## Akkermansia muciniphila Amuc_0885 – Dihydrolipoamide acetyltransferase component of pyruvate dehydrogenase complex [B2UQI3]

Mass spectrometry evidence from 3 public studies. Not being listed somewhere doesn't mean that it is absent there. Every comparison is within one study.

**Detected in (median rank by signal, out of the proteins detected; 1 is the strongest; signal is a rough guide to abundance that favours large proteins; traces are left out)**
cultured cells [no. 460 of 1100 (2 studies, 440 to 470)]

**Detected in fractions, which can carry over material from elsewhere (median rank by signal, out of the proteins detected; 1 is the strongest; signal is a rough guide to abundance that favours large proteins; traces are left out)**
cultured cells, extracellular vesicles [no. 170 of 1200 (1 study)]

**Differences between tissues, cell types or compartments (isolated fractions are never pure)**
secreted fractions of Akkermansia muciniphila culture medium | extracellular vesicles vs EV-free supernatant | 7.4× higher (n=3)